## Macaca mulatta FN3K protein-ribulosamine 3-kinase

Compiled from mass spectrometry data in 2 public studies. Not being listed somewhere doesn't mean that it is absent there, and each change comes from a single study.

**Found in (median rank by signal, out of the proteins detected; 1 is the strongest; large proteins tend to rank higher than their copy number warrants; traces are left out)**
kidney; no. 1200 of 5900 (1 study)
pancreas; no. 1100 of 5300 (1 study)
heart; no. 910 of 3300 (1 study)
primary visual cortex; no. 570 of 1200 (1 study)
entorhinal cortex; no. 620 of 1300 (1 study)
adrenal gland; no. 1500 of 7100 (1 study)
supramarginal gyrus; no. 1500 of 6200 (1 study)
liver; no. 1300 of 4900 (1 study)
hypothalamus; no. 1500 of 6100 (1 study)
dorsolateral prefrontal cortex; no. 640 of 1100 (1 study)
frontal pole; no. 1600 of 6000 (1 study)
superior temporal gyrus; no. 1800 of 6000 (1 study)
pituitary gland; no. 2100 of 7200 (1 study)
fallopian tube; no. 2100 of 6400 (1 study)
hippocampus; no. 2200 of 5800 (1 study)
duodenum; no. 2500 of 5900 (1 study)
uterus; no. 2400 of 4800 (1 study)
lung; no. 2900 of 6200 (1 study)
femoral artery; no. 2200 of 3500 (1 study)
ovary; no. 2600 of 4400 (1 study)
ileocecum; no. 2900 of 5300 (1 study)
carotid artery; no. 2800 of 4500 (1 study)
spleen; no. 3800 of 6400 (1 study)
cecum; no. 4300 of 6500 (1 study)
stomach; no. 4600 of 6600 (1 study)